RXT3 Transcriptional regulatory protein RXT3, Saccharomyces cerevisiae

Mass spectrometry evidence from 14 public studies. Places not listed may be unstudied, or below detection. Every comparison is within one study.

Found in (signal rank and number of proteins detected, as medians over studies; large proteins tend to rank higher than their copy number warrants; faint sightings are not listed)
cultured cells  no. 2500 of 4200 (10 studies, middle half 2200 to 2800)

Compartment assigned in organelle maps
nucleus  yeast cells

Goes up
rpn4 deletion vs wild type, both untreated [wild-type Saccharomyces cerevisiae cells grown in SCD medium]: 1.7x (n=4)

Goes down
tunicamycin (4 h) vs untreated, in rpn4 deletion cells [wild-type Saccharomyces cerevisiae cells grown in SCD medium]: 1.9x (n=4)

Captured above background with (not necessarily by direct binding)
DestniID-Odc1 proximity labeling vs empty-vector control [streptavidin pull-downs of desthiobiotin-labeled proteins from Saccharomyces cerevisiae cells]: quantified only in DestniID-Odc1 (n=3)

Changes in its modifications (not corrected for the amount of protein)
S29 phosphorylation (Q07458): nitrogen starvation vs exponential growth, wild type [Saccharomyces cerevisiae wild-type cells grown in synthetic dextrose complete medium]: 2.8x lower (n=6)